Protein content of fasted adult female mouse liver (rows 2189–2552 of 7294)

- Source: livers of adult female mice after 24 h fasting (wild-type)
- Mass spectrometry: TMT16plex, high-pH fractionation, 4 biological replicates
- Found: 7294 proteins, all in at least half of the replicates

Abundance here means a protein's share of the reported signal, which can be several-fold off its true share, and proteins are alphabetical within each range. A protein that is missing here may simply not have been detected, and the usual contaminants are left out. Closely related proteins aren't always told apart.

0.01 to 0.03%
{"Gene": "Aarsd1", "Protein": "Alanyl-tRNA editing protein Aarsd1"}
{"Gene": "Abcb6", "Protein": "ATP-binding cassette sub-family B member 6"}
{"Gene": "Abcc9", "Protein": "ATP-binding cassette sub-family C member 9"}
{"Gene": "Ablim1", "Protein": "Actin-binding LIM protein 1"}
{"Gene": "Abraxas2", "Protein": "BRISC complex subunit Abraxas 2"}
{"Gene": "Acap2", "Protein": "Arf-GAP with coiled-coil, ANK repeat and PH domain-containing protein 2"}
{"Gene": "Acat3", "Protein": "Acetyl-Coenzyme A acetyltransferase 3"}
{"Gene": "Actl6a", "Protein": "Actin-like protein 6A"}
{"Gene": "Actr1a", "Protein": "Alpha-centractin"}
{"Gene": "Actr1b", "Protein": "Beta-centractin"}
{"Gene": "Add1", "Protein": "Alpha-adducin"}
{"Gene": "Aldoc", "Protein": "Fructose-bisphosphate aldolase C"}
{"Gene": "Amy1", "Protein": "Alpha-amylase 1"}
{"Gene": "Ankhd1", "Protein": "Ankyrin repeat and KH domain containing 1"}
{"Gene": "Apoa5", "Protein": "Apolipoprotein A-V"}
{"Gene": "Aprt", "Protein": "Adenine phosphoribosyltransferase"}
{"Gene": "Araf", "Protein": "Serine/threonine-protein kinase A-Raf"}
{"Gene": "Arhgap17", "Protein": "Rho GTPase-activating protein 17"}
{"Gene": "Arhgef1", "Protein": "Rho guanine nucleotide exchange factor 1"}
{"Gene": "Arhgef7", "Protein": "Rho guanine nucleotide exchange factor 7"}
{"Gene": "Arl1", "Protein": "ADP-ribosylation factor-like protein 1"}
{"Gene": "Arpc4", "Protein": "Actin-related protein 2/3 complex subunit 4"}
{"Gene": "Atg16l1", "Protein": "Autophagy-related protein 16-1"}
{"Gene": "Atp1b3", "Protein": "Sodium/potassium-transporting ATPase subunit beta-3"}
{"Gene": "Atp5mj", "Protein": "ATP synthase F(0) complex subunit j, mitochondrial"}
{"Gene": "Atxn10", "Protein": "Ataxin-10"}
{"Gene": "Bcas3", "Protein": "BCAS3 microtubule associated cell migration factor"}
{"Gene": "Bpgm", "Protein": "Bisphosphoglycerate mutase"}
{"Gene": "Btf3", "Protein": "Transcription factor BTF3"}
{"Gene": "C1s1", "Protein": "Complement C1s-1 subcomponent"}
{"Gene": "Ca5a", "Protein": "Carbonic anhydrase 5A, mitochondrial"}
{"Gene": "Ca8", "Protein": "Carbonic anhydrase-related protein"}
{"Gene": "Camk2d", "Protein": "Calcium/calmodulin-dependent protein kinase type II subunit delta"}
{"Gene": "Capza2", "Protein": "F-actin-capping protein subunit alpha-2"}
{"Gene": "Carhsp1", "Protein": "Calcium-regulated heat stable protein 1"}
{"Gene": "Casp6", "Protein": "Caspase-6"}
{"Gene": "Ccdc6", "Protein": "Coiled-coil domain-containing protein 6"}
{"Gene": "Cd163", "Protein": "Scavenger receptor cysteine-rich type 1 protein M130"}
{"Gene": "Cd81", "Protein": "CD81 antigen"}
{"Gene": "Cdo1", "Protein": "Cysteine dioxygenase type 1"}
{"Gene": "Cds2", "Protein": "Phosphatidate cytidylyltransferase 2"}
{"Gene": "Cert1", "Protein": "Ceramide transfer protein"}
{"Gene": "Chkb", "Protein": "Choline/ethanolamine kinase"}
{"Gene": "Chp1", "Protein": "Calcineurin B homologous protein 1"}
{"Gene": "Ciao1", "Protein": "Probable cytosolic iron-sulfur protein assembly protein CIAO1"}
{"Gene": "Clasp1", "Protein": "CLIP-associating protein 1"}
{"Gene": "Clec3b", "Protein": "Tetranectin"}
{"Gene": "Cmah", "Protein": "Cytidine monophosphate-N-acetylneuraminic acid hydroxylase"}
{"Gene": "Cmtr1", "Protein": "Cap-specific mRNA (nucleoside-2'-O-)-methyltransferase 1"}
{"Gene": "Cnp", "Protein": "2',3'-cyclic-nucleotide 3'-phosphodiesterase"}
{"Gene": "Cog5", "Protein": "Conserved oligomeric Golgi complex subunit 5"}
{"Gene": "Col1a1", "Protein": "Collagen alpha-1(I) chain"}
{"Gene": "Cops6", "Protein": "COP9 signalosome complex subunit 6"}
{"Gene": "Coq5", "Protein": "2-methoxy-6-polyprenyl-1,4-benzoquinol methylase, mitochondrial"}
{"Gene": "Coq7", "Protein": "NADPH-dependent 3-demethoxyubiquinone 3-hydroxylase, mitochondrial"}
{"Gene": "Cox6c", "Protein": "Cytochrome c oxidase subunit 6C"}
{"Gene": "Cpsf3", "Protein": "Cleavage and polyadenylation specificity factor subunit 3"}
{"Gene": "Crp", "Protein": "C-reactive protein"}
{"Gene": "Ctnnbl1", "Protein": "Beta-catenin-like protein 1"}
{"Gene": "Ctr9", "Protein": "RNA polymerase-associated protein CTR9 homolog"}
{"Gene": "Cul4b", "Protein": "Cullin-4B"}
{"Gene": "Cutc", "Protein": "Copper homeostasis protein cutC homolog"}
{"Gene": "Cxadr", "Protein": "Coxsackievirus and adenovirus receptor homolog"}
{"Gene": "Cyp20a1", "Protein": "Cytochrome P450 20A1"}
{"Gene": "Cyp3a44", "Protein": "Cytochrome P450 3A"}
{"Gene": "Cyp7a1", "Protein": "Cytochrome P450 7A1"}
{"Gene": "Czib", "Protein": "CXXC motif containing zinc binding protein"}
{"Gene": "Dars2", "Protein": "Aspartate--tRNA ligase, mitochondrial"}
{"Gene": "Dbnl", "Protein": "Drebrin-like protein"}
{"Gene": "Ddrgk1", "Protein": "DDRGK domain-containing protein 1"}
{"Gene": "Ddx18", "Protein": "ATP-dependent RNA helicase DDX18"}
{"Gene": "Ddx23", "Protein": "Probable ATP-dependent RNA helicase DDX23"}
{"Gene": "Dennd5b", "Protein": "DENN domain-containing protein 5B"}
{"Gene": "Dhcr7", "Protein": "7-dehydrocholesterol reductase"}
{"Gene": "Dnajc10", "Protein": "DnaJ homolog subfamily C member 10"}
{"Gene": "Dnajc2", "Protein": "DnaJ homolog subfamily C member 2"}
{"Gene": "Dock1", "Protein": "Dedicator of cytokinesis protein 1"}
{"Gene": "Dock7", "Protein": "Dedicator of cytokinesis protein 7"}
{"Gene": "Dsc2", "Protein": "Desmocollin-2"}
{"Gene": "Eif1ax", "Protein": "Eukaryotic translation initiation factor 1A, X-chromosomal"}
{"Gene": "Eif6", "Protein": "Eukaryotic translation initiation factor 6"}
{"Gene": "Elavl1", "Protein": "ELAV-like protein 1"}
{"Gene": "Emc8", "Protein": "ER membrane protein complex subunit 8"}
{"Gene": "Endog", "Protein": "Endonuclease G, mitochondrial"}
{"Gene": "Eng", "Protein": "Endoglin"}
{"Gene": "Erbin", "Protein": "Erbin"}
{"Gene": "Ergic1", "Protein": "Endoplasmic reticulum-Golgi intermediate compartment protein 1"}
{"Gene": "Esrp2", "Protein": "Epithelial splicing regulatory protein 2"}
{"Gene": "Etfrf1", "Protein": "Electron transfer flavoprotein regulatory factor 1"}
{"Gene": "Ethe1", "Protein": "Persulfide dioxygenase ETHE1, mitochondrial"}
{"Gene": "Exoc1", "Protein": "Exocyst complex component 1"}
{"Gene": "Exoc3", "Protein": "Exocyst complex component 3"}
{"Gene": "Exoc5", "Protein": "Exocyst complex component 5"}
{"Gene": "F11r", "Protein": "Junctional adhesion molecule A"}
{"Gene": "F12", "Protein": "Coagulation factor XII"}
{"Gene": "F13a1", "Protein": "Coagulation factor XIII A chain"}
{"Gene": "Fam114a1", "Protein": "Protein Noxp20"}
{"Gene": "Fam234a", "Protein": "Protein FAM234A"}
{"Gene": "Fcgr2b", "Protein": "Fc receptor, IgG, low affinity IIb"}
{"Gene": "Fcsk", "Protein": "L-fucose kinase"}
{"Gene": "Fetub", "Protein": "Fetuin-B"}
{"Gene": "Fgl1", "Protein": "Fibrinogen-like protein 1"}
{"Gene": "Fhip2a", "Protein": "FHF complex subunit HOOK interacting protein 2A"}
{"Gene": "Fhod1", "Protein": "FH1/FH2 domain-containing protein 1"}
{"Gene": "Galk2", "Protein": "N-acetylgalactosamine kinase"}
{"Gene": "Gba1", "Protein": "Lysosomal acid glucosylceramidase"}
{"Gene": "Ggct", "Protein": "Gamma-glutamylcyclotransferase"}
{"Gene": "Gna11", "Protein": "Guanine nucleotide-binding protein subunit alpha-11"}
{"Gene": "Gna13", "Protein": "Guanine nucleotide-binding protein subunit alpha-13"}
{"Gene": "Gnas", "Protein": "Guanine nucleotide-binding protein G(s) subunit alpha isoforms short"}
{"Gene": "Gnl1", "Protein": "Guanine nucleotide-binding protein-like 1"}
{"Gene": "Gns", "Protein": "N-acetylglucosamine-6-sulfatase"}
{"Gene": "Gorasp2", "Protein": "Golgi reassembly-stacking protein 2"}
{"Gene": "Gpc4", "Protein": "Glypican-4"}
{"Gene": "Gpx4", "Protein": "Phospholipid hydroperoxide glutathione peroxidase GPX4"}
{"Gene": "Grb7", "Protein": "Growth factor receptor-bound protein 7"}
{"Gene": "Grn", "Protein": "Progranulin"}
{"Gene": "Grsf1", "Protein": "G-rich sequence factor 1"}
{"Gene": "Gtf2i", "Protein": "General transcription factor II-I"}
{"Gene": "Gtf3c1", "Protein": "General transcription factor 3C polypeptide 1"}
{"Gene": "Gtpbp4", "Protein": "GTP-binding protein 4"}
{"Gene": "Gyg1", "Protein": "Glycogenin-1"}
{"Gene": "H1-5", "Protein": "Histone H1.5"}
{"Gene": "Hdac2", "Protein": "Histone deacetylase 2"}
{"Gene": "Heatr1", "Protein": "HEAT repeat-containing protein 1"}
{"Gene": "Hint2", "Protein": "Adenosine 5'-monophosphoramidase HINT2"}
{"Gene": "Hk3", "Protein": "Hexokinase-3"}
{"Gene": "Hmbs", "Protein": "Porphobilinogen deaminase"}
{"Gene": "Hmox2", "Protein": "Heme oxygenase 2"}
{"Gene": "Hnrnpdl", "Protein": "Heterogeneous nuclear ribonucleoprotein D-like"}
{"Gene": "Hpcal1", "Protein": "Hippocalcin-like protein 1"}
{"Gene": "Htatsf1", "Protein": "17S U2 SnRNP complex component HTATSF1"}
{"Gene": "Htra2", "Protein": "Serine protease HTRA2, mitochondrial"}
{"Gene": "Idnk", "Protein": "Probable gluconokinase"}
{"Gene": "Ifih1", "Protein": "Interferon-induced helicase C domain-containing protein 1"}
{"Gene": "Igbp1", "Protein": "Immunoglobulin-binding protein 1"}
{"Gene": "Iigp1c", "Protein": "Interferon inducible GTPase 1C"}
{"Gene": "Inpp1", "Protein": "Inositol polyphosphate 1-phosphatase"}
{"Gene": "Inpp5b", "Protein": "Type II inositol 1,4,5-trisphosphate 5-phosphatase"}
{"Gene": "Ipo9", "Protein": "Importin-9"}
{"Gene": "Ist1", "Protein": "IST1 homolog"}
{"Gene": "Itga6", "Protein": "Integrin alpha-6"}
{"Gene": "Itgav", "Protein": "Integrin alpha-V"}
{"Gene": "Itm2b", "Protein": "Integral membrane protein 2B"}
{"Gene": "Ivns1abp", "Protein": "Influenza virus NS1A-binding protein homolog"}
{"Gene": "Jak1", "Protein": "Tyrosine-protein kinase JAK1"}
{"Gene": "Kgd4", "Protein": "Alpha-ketoglutarate dehydrogenase component 4"}
{"Gene": "Khdrbs1", "Protein": "KH domain-containing, RNA-binding, signal transduction-associated protein 1"}
{"Gene": "Kpna3", "Protein": "Importin subunit alpha-4"}
{"Gene": "Lhpp", "Protein": "Phospholysine phosphohistidine inorganic pyrophosphate phosphatase"}
{"Gene": "Lims1", "Protein": "LIM and senescent cell antigen-like-containing domain protein 1"}
{"Gene": "Llgl2", "Protein": "LLGL scribble cell polarity complex component 2"}
{"Gene": "Lnpep", "Protein": "Leucyl-cystinyl aminopeptidase"}
{"Gene": "Lrrc40", "Protein": "Leucine-rich repeat-containing protein 40"}
{"Gene": "Lum", "Protein": "Lumican"}
{"Gene": "Magi1", "Protein": "Membrane-associated guanylate kinase, WW and PDZ domain-containing protein 1"}
{"Gene": "Maoa", "Protein": "Amine oxidase [flavin-containing] A"}
{"Gene": "Map2k1", "Protein": "Dual specificity mitogen-activated protein kinase kinase 1"}
{"Gene": "Map2k3", "Protein": "Dual specificity mitogen-activated protein kinase kinase 3"}
{"Gene": "Map2k4", "Protein": "Dual specificity mitogen-activated protein kinase kinase 4"}
{"Gene": "Map3k5", "Protein": "Mitogen-activated protein kinase kinase kinase 5"}
{"Gene": "Mat2b", "Protein": "Methionine adenosyltransferase 2 subunit beta"}
{"Gene": "Mcts1", "Protein": "Malignant T-cell-amplified sequence 1"}
{"Gene": "Metap1", "Protein": "Methionine aminopeptidase 1"}
{"Gene": "Micu1", "Protein": "Calcium uptake protein 1, mitochondrial"}
{"Gene": "Mipep", "Protein": "Mitochondrial intermediate peptidase"}
{"Gene": "Mix23", "Protein": "Protein MIX23"}
{"Gene": "Mms19", "Protein": "MMS19 nucleotide excision repair protein homolog"}
{"Gene": "Mpdz", "Protein": "Multiple PDZ domain protein"}
{"Gene": "Mrpl10", "Protein": "Large ribosomal subunit protein uL10m"}
{"Gene": "Mrpl11", "Protein": "Large ribosomal subunit protein uL11m"}
{"Gene": "Mrpl12", "Protein": "Large ribosomal subunit protein bL12m"}
{"Gene": "Mrpl13", "Protein": "Large ribosomal subunit protein uL13m"}
{"Gene": "Mrpl44", "Protein": "Large ribosomal subunit protein mL44"}
{"Gene": "Mrpl46", "Protein": "Large ribosomal subunit protein mL46"}
{"Gene": "Mrpl9", "Protein": "Large ribosomal subunit protein bL9m"}
{"Gene": "Mrps26", "Protein": "Small ribosomal subunit protein mS26"}
{"Gene": "Mrps30", "Protein": "Large ribosomal subunit protein mL65"}
{"Gene": "Mtch1", "Protein": "Mitochondrial carrier homolog 1"}
{"Gene": "Mthfd1l", "Protein": "Monofunctional C1-tetrahydrofolate synthase, mitochondrial"}
{"Gene": "Mthfsl", "Protein": "5-formyltetrahydrofolate cyclo-ligase"}
{"Gene": "Mtx2", "Protein": "Metaxin-2"}
{"Gene": "Mup3", "Protein": "Major urinary protein 3"}
{"Gene": "Myef2", "Protein": "Myelin expression factor 2"}
{"Gene": "Myl6", "Protein": "Myosin light polypeptide 6"}
{"Gene": "Myo9b", "Protein": "Myosin IXb"}
{"Gene": "Naa16", "Protein": "N-alpha-acetyltransferase 16, NatA auxiliary subunit"}
{"Gene": "Nars2", "Protein": "Asparaginyl-tRNA synthetase"}
{"Gene": "Nat10", "Protein": "RNA cytidine acetyltransferase"}
{"Gene": "Ncstn", "Protein": "Nicastrin"}
{"Gene": "Ndufa3", "Protein": "NADH dehydrogenase [ubiquinone] 1 alpha subcomplex subunit 3"}
{"Gene": "Ndufaf1", "Protein": "Complex I intermediate-associated protein 30, mitochondrial"}
{"Gene": "Ndufb6", "Protein": "NADH dehydrogenase [ubiquinone] 1 beta subcomplex subunit 6"}
{"Gene": "Nherf2", "Protein": "Na(+)/H(+) exchange regulatory cofactor NHE-RF2"}
{"Gene": "Nisch", "Protein": "Nischarin"}
{"Gene": "Nme3", "Protein": "Nucleoside diphosphate kinase 3"}
{"Gene": "Nqo1", "Protein": "NAD(P)H dehydrogenase [quinone] 1"}
{"Gene": "Nt5c2", "Protein": "Cytosolic purine 5'-nucleotidase"}
{"Gene": "Nup214", "Protein": "Nuclear pore complex protein Nup214"}
{"Gene": "Nxf1", "Protein": "Nuclear RNA export factor 1"}
{"Gene": "Ogfr", "Protein": "Opioid growth factor receptor"}
{"Gene": "Optn", "Protein": "Optineurin"}
{"Gene": "Osbpl11", "Protein": "Oxysterol-binding protein-related protein 11"}
{"Gene": "Osbpl9", "Protein": "Oxysterol-binding protein-related protein 9"}
{"Gene": "Otulin", "Protein": "Ubiquitin thioesterase otulin"}
{"Gene": "Parp12", "Protein": "Protein mono-ADP-ribosyltransferase PARP12"}
{"Gene": "Pcbp2", "Protein": "Poly(rC)-binding protein 2"}
{"Gene": "Pdcd5", "Protein": "Programmed cell death protein 5"}
{"Gene": "Pde4dip", "Protein": "Myomegalin"}
{"Gene": "Pgp", "Protein": "Glycerol-3-phosphate phosphatase"}
{"Gene": "Phf3", "Protein": "PHD finger protein 3"}
{"Gene": "Phka2", "Protein": "Phosphorylase b kinase regulatory subunit alpha, liver isoform"}
{"Gene": "Pik3c3", "Protein": "Phosphatidylinositol 3-kinase catalytic subunit type 3"}
{"Gene": "Pik3r1", "Protein": "Phosphatidylinositol 3-kinase regulatory subunit alpha"}
{"Gene": "Plcb3", "Protein": "1-phosphatidylinositol 4,5-bisphosphate phosphodiesterase beta-3"}
{"Gene": "Plekha7", "Protein": "Pleckstrin homology domain containing, family A member 7"}
{"Gene": "Plvap", "Protein": "Plasmalemma vesicle-associated protein"}
{"Gene": "Pml", "Protein": "Protein PML"}
{"Gene": "Ppif", "Protein": "Peptidyl-prolyl cis-trans isomerase F, mitochondrial"}
{"Gene": "Ppp2r5a", "Protein": "Serine/threonine-protein phosphatase 2A 56 kDa regulatory subunit alpha isoform"}
{"Gene": "Prcp", "Protein": "Lysosomal Pro-X carboxypeptidase"}
{"Gene": "Prelp", "Protein": "Prolargin"}
{"Gene": "Prmt5", "Protein": "Protein arginine N-methyltransferase 5"}
{"Gene": "Psap", "Protein": "Prosaposin"}
{"Gene": "Psmb1", "Protein": "Proteasome subunit beta type-1"}
{"Gene": "Psmb7", "Protein": "Proteasome subunit beta type-7"}
{"Gene": "Psmd9", "Protein": "26S proteasome non-ATPase regulatory subunit 9"}
{"Gene": "Ptges3", "Protein": "Prostaglandin E synthase 3"}
{"Gene": "Ptma", "Protein": "Prothymosin alpha"}
{"Gene": "Ptprc", "Protein": "Receptor-type tyrosine-protein phosphatase C"}
{"Gene": "Purb", "Protein": "Transcriptional regulator protein Pur-beta"}
{"Gene": "Qsox1", "Protein": "Sulfhydryl oxidase 1"}
{"Gene": "Rab21", "Protein": "Ras-related protein Rab-21"}
{"Gene": "Rab32", "Protein": "Ras-related protein Rab-32"}
{"Gene": "Rab5a", "Protein": "Ras-related protein Rab-5A"}
{"Gene": "Ralb", "Protein": "Ras-related protein Ral-B"}
{"Gene": "Raly", "Protein": "RNA-binding protein Raly"}
{"Gene": "Ranbp1", "Protein": "Ran-specific GTPase-activating protein"}
{"Gene": "Ranbp3", "Protein": "Ran-binding protein 3"}
{"Gene": "Rap1a", "Protein": "Ras-related protein Rap-1A"}
{"Gene": "Rap1b", "Protein": "Ras-related protein Rap-1b"}
{"Gene": "Rasip1", "Protein": "Ras-interacting protein 1"}
{"Gene": "Rbbp6", "Protein": "E3 ubiquitin-protein ligase RBBP6"}
{"Gene": "Rbm15", "Protein": "RNA-binding protein 15"}
{"Gene": "Rbp1", "Protein": "Retinol-binding protein 1"}
{"Gene": "Rdh14", "Protein": "Retinol dehydrogenase 14"}
{"Gene": "Rdh16", "Protein": "Retinol dehydrogenase 16"}
{"Gene": "Reep6", "Protein": "Receptor expression-enhancing protein 6"}
{"Gene": "Relch", "Protein": "RAB11-binding protein RELCH"}
{"Gene": "Rer1", "Protein": "Protein RER1"}
{"Gene": "Ripk1", "Protein": "Receptor-interacting serine/threonine-protein kinase 1"}
{"Gene": "Rmnd1", "Protein": "Required for meiotic nuclear division protein 1 homolog"}
{"Gene": "Rpa1", "Protein": "Replication protein A 70 kDa DNA-binding subunit"}
{"Gene": "Rpl27a", "Protein": "Large ribosomal subunit protein uL15"}
{"Gene": "Rpl31", "Protein": "Large ribosomal subunit protein eL31"}
{"Gene": "Rpl35", "Protein": "Large ribosomal subunit protein uL29"}
{"Gene": "Rpl36a", "Protein": "Large ribosomal subunit protein eL42"}
{"Gene": "Rprd1b", "Protein": "Regulation of nuclear pre-mRNA domain-containing protein 1B"}
{"Gene": "Rps26", "Protein": "Small ribosomal subunit protein eS26"}
{"Gene": "Rps6ka3", "Protein": "Ribosomal protein S6 kinase alpha-3"}
{"Gene": "Rras2", "Protein": "Ras-related protein R-Ras2"}
{"Gene": "RTRAF", "Protein": "RNA transcription, translation and transport factor protein"}
{"Gene": "S100a1", "Protein": "Protein S100-A1"}
{"Gene": "S100a9", "Protein": "Protein S100-A9"}
{"Gene": "Sars2", "Protein": "Serine--tRNA ligase, mitochondrial"}
{"Gene": "Scamp1", "Protein": "Secretory carrier-associated membrane protein 1"}
{"Gene": "Scarb2", "Protein": "Lysosome membrane protein 2"}
{"Gene": "Sec16b", "Protein": "Protein transport protein Sec16B"}
{"Gene": "Sec61a1", "Protein": "Protein transport protein Sec61 subunit alpha isoform 1"}
{"Gene": "Selenbp2", "Protein": "Selenium-binding protein 2"}
{"Gene": "Sephs1", "Protein": "Selenide, water dikinase 1"}
{"Gene": "Septin10", "Protein": "Septin-10"}
{"Gene": "Sfxn5", "Protein": "Sideroflexin-5"}
{"Gene": "Skt", "Protein": "Sickle tail protein"}
{"Gene": "Slc22a1", "Protein": "Solute carrier family 22 member 1"}
{"Gene": "Slc33a1", "Protein": "Acetyl-coenzyme A transporter 1"}
{"Gene": "Slc37a4", "Protein": "Solute carrier family 37 (Glucose-6-phosphate transporter), member 4"}
{"Gene": "Slc38a3", "Protein": "Sodium-coupled neutral amino acid transporter 3"}
{"Gene": "Snrpa1", "Protein": "U2 small nuclear ribonucleoprotein A'"}
{"Gene": "Snta1", "Protein": "Alpha-1-syntrophin"}
{"Gene": "Snw1", "Protein": "SNW domain-containing protein 1"}
{"Gene": "Snx4", "Protein": "Sorting nexin-4"}
{"Gene": "Sod2", "Protein": "Superoxide dismutase [Mn], mitochondrial"}
{"Gene": "Sri", "Protein": "Sorcin"}
{"Gene": "Srm", "Protein": "Spermidine synthase"}
{"Gene": "Srp14", "Protein": "Signal recognition particle 14 kDa protein"}
{"Gene": "Sult1b1", "Protein": "Sulfotransferase 1B1"}
{"Gene": "Supt6h", "Protein": "Transcription elongation factor SPT6"}
{"Gene": "Synj1", "Protein": "Synaptojanin-1"}
{"Gene": "Tagln", "Protein": "Transgelin"}
{"Gene": "Tango2", "Protein": "Transport and Golgi organization 2 homolog"}
{"Gene": "Tbcd", "Protein": "Tubulin-specific chaperone D"}
{"Gene": "Tep1", "Protein": "Telomerase protein component 1"}
{"Gene": "Tfrc", "Protein": "Transferrin receptor protein 1"}
{"Gene": "Tgfbi", "Protein": "Transforming growth factor-beta-induced protein ig-h3"}
{"Gene": "Tha1", "Protein": "L-threonine aldolase"}
{"Gene": "Timm50", "Protein": "Mitochondrial import inner membrane translocase subunit TIM50"}
{"Gene": "Tm9sf4", "Protein": "Transmembrane 9 superfamily member 4"}
{"Gene": "Tmed4", "Protein": "Transmembrane emp24 domain-containing protein 4"}
{"Gene": "Tmem135", "Protein": "Transmembrane protein 135"}
{"Gene": "Tmlhe", "Protein": "Trimethyllysine dioxygenase, mitochondrial"}
{"Gene": "Tmsb4x", "Protein": "Thymosin beta-4"}
{"Gene": "Tmtc3", "Protein": "Protein O-mannosyl-transferase TMTC3"}
{"Gene": "Tmx3", "Protein": "Protein disulfide-isomerase TMX3"}
{"Gene": "Tnpo3", "Protein": "Transportin-3"}
{"Gene": "Tpd52l2", "Protein": "Tumor protein D54"}
{"Gene": "Tra2b", "Protein": "Transformer-2 protein homolog beta"}
{"Gene": "Trnt1", "Protein": "CCA tRNA nucleotidyltransferase 1, mitochondrial"}
{"Gene": "Ttc36", "Protein": "Tetratricopeptide repeat protein 36"}
{"Gene": "Tysnd1", "Protein": "Peroxisomal leader peptide-processing protease"}
{"Gene": "Uap1l1", "Protein": "UDP-N-acetylhexosamine pyrophosphorylase-like protein 1"}
{"Gene": "Uba7", "Protein": "Ubiquitin-like modifier-activating enzyme 7"}
{"Gene": "Ube2k", "Protein": "Ubiquitin-conjugating enzyme E2 K"}
{"Gene": "Ube2m", "Protein": "NEDD8-conjugating enzyme Ubc12"}
{"Gene": "Ubr5", "Protein": "E3 ubiquitin-protein ligase UBR5"}
{"Gene": "Ubtf", "Protein": "Nucleolar transcription factor 1"}
{"Gene": "Ubxn1", "Protein": "UBX domain-containing protein 1"}
{"Gene": "Uchl3/Uchl4", "Protein": "Ubiquitin carboxyl-terminal hydrolase isozyme L3"}
{"Gene": "Unc45a", "Protein": "Protein unc-45 homolog A"}
{"Gene": "Vps28", "Protein": "Vacuolar protein sorting-associated protein 28 homolog"}
{"Gene": "Vps29", "Protein": "Vacuolar protein sorting-associated protein 29"}
{"Gene": "Vps51", "Protein": "Vacuolar protein sorting-associated protein 51 homolog"}
{"Gene": "Washc1", "Protein": "WASH complex subunit 1"}
{"Gene": "Wbp11", "Protein": "WW domain-binding protein 11"}
{"Gene": "Wipi2", "Protein": "WD repeat domain phosphoinositide-interacting protein 2"}
{"Gene": "Xpo5", "Protein": "Exportin-5"}
{"Gene": "Xpot", "Protein": "Exportin-T"}
{"Gene": "Xrcc6", "Protein": "X-ray repair cross-complementing protein 6"}
{"Gene": "Xrn1", "Protein": "5'-3' exoribonuclease 1"}
{"Gene": "Yes1", "Protein": "Tyrosine-protein kinase Yes"}
{"Gene": "Ylpm1", "Protein": "YLP motif-containing protein 1"}
{"Gene": "Ywhah", "Protein": "14-3-3 protein eta"}
{"Gene": "Znf598", "Protein": "E3 ubiquitin-protein ligase ZNF598"}

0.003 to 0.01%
{"Symbol": "Ankrd28", "Protein": "Serine/threonine-protein phosphatase 6 regulatory ankyrin repeat subunit A"}
{"Symbol": "Chuk", "Protein": "Inhibitor of nuclear factor kappa-B kinase subunit alpha"}
{"Symbol": "Cog4", "Protein": "Conserved oligomeric Golgi complex subunit 4"}
{"Symbol": "Col1a2", "Protein": "Collagen alpha-2(I) chain"}
{"Symbol": "Crybg1", "Protein": "Crystallin beta-gamma domain containing 1"}
{"Symbol": "Csnk2a2", "Protein": "Casein kinase II subunit alpha'"}
{"Symbol": "Dazap1", "Protein": "DAZ-associated protein 1"}
{"Symbol": "Dmd", "Protein": "Dystrophin Dp71a"}
{"Symbol": "Fbxo22", "Protein": "F-box only protein 22"}
{"Symbol": "Ganc", "Protein": "Neutral alpha-glucosidase C"}
{"Symbol": "Hmgn1", "Protein": "Non-histone chromosomal protein HMG-14"}
{"Symbol": "Irf3", "Protein": "Interferon regulatory factor 3"}
{"Symbol": "Kdsr", "Protein": "3-ketodihydrosphingosine reductase"}
{"Symbol": "Lars2", "Protein": "Probable leucine--tRNA ligase, mitochondrial"}
{"Symbol": "Ldhb", "Protein": "L-lactate dehydrogenase B chain"}
{"Symbol": "Mapre1", "Protein": "Microtubule-associated protein RP/EB family member 1"}
{"Symbol": "Mesd", "Protein": "LRP chaperone MESD"}
{"Symbol": "Myo5b", "Protein": "Unconventional myosin-Vb"}
{"Symbol": "Nif3l1", "Protein": "NIF3-like protein 1"}
{"Symbol": "Nme1", "Protein": "Nucleoside diphosphate kinase A"}
{"Symbol": "Plcg1", "Protein": "1-phosphatidylinositol 4,5-bisphosphate phosphodiesterase gamma-1"}
{"Symbol": "Ppox", "Protein": "Protoporphyrinogen oxidase"}
{"Symbol": "Serpina1a", "Protein": "Alpha-1-antitrypsin 1-1"}
{"Symbol": "Slc2a9", "Protein": "Solute carrier family 2, facilitated glucose transporter member 9"}
{"Symbol": "Sugt1", "Protein": "Protein SGT1 homolog"}
{"Symbol": "Tars2", "Protein": "Threonine--tRNA ligase, mitochondrial"}
{"Symbol": "Tdrd7", "Protein": "Tudor domain-containing protein 7"}
{"Symbol": "Thumpd1", "Protein": "THUMP domain-containing protein 1"}
{"Symbol": "Tmx1", "Protein": "Thioredoxin-related transmembrane protein 1"}
{"Symbol": "Wdfy3", "Protein": "WD repeat and FYVE domain-containing protein 3"}
{"Symbol": "Znf326", "Protein": "DBIRD complex subunit ZNF326"}